## Drosophila melanogaster Vha36-3, V-type proton ATPase subunit D 2

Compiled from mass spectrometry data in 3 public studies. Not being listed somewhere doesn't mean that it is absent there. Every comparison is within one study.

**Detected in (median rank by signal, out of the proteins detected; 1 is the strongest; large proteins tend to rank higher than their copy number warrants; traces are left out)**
prepupa — no. 3600 of 6900 (1 study)

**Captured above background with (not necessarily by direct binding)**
anti-BRP immunoprecipitation vs IgG control [immunoprecipitates from synaptosome preparations of adult Drosophila melanogaster heads]: 8.2-fold (n=4)

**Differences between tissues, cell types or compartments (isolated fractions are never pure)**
jump muscle vs flight muscle [Drosophila melanogaster]: 1.8-fold higher (n=2)